fam3a FAM3 metabolism-regulating-signaling molecule A in Danio rerio

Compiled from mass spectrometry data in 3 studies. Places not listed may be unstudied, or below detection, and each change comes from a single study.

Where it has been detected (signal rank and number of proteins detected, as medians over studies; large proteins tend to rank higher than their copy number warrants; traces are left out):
- larval trunk  no. 3200 of 5700 (1 study)
- liver  no. 3600 of 5200 (1 study)
- PAC2 cells  no. 4200 of 6400 (1 study)